## Slc30a3 Probable proton-coupled zinc antiporter SLC30A3, Rattus norvegicus [Q6QIX3]

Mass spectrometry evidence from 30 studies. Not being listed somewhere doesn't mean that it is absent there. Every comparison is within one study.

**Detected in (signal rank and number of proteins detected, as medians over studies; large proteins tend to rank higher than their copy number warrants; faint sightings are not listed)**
- cerebral cortex; rank 400 of 3900 (1 study)
- brain; rank 870 of 3300 (7 studies, 690 to 2300)
- neocortex; rank 870 of 3300 (1 study)
- medial amygdala; rank 1100 of 4500 (1 study)
- medial prefrontal cortex; rank 1400 of 4500 (1 study)
- frontal cortex; rank 1600 of 5800 (2 studies, 530 to 2600)
- hippocampus; rank 1500 of 4600 (8 studies, middle half 1100 to 1600)
- nucleus accumbens; rank 2200 of 5900 (2 studies, 1300 to 3200)
- spinal cord; rank 2200 of 5500 (4 studies, 1000 to 3900)
- lateral septum; rank 1900 of 3800 (1 study)
- PC12 cells; rank 1900 of 3600 (1 study)

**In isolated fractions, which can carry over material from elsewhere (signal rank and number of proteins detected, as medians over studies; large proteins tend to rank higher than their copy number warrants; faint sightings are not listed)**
- brain, synaptic vesicles; rank 60 of 2300 (2 studies, 42 to 77)
- hippocampus, synaptosomes; rank 540 of 1800 (1 study)
- striatum, membranes; rank 670 of 2400 (1 study)

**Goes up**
- cryoapplication spinal cord injury site vs intact (15 h), in spinal cord of adult Sprague-Dawley rats: 1.5-fold (n=2)

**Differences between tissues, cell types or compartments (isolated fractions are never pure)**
- synaptic vesicle fraction vs synaptosome fraction, in Rattus norvegicus brain: 21-fold higher (n=3)
- brain vs liver, in Rattus norvegicus: quantified only in brain (n=3)
- liver vs brain, in Rattus norvegicus: quantified only in brain (n=8, technical repeats)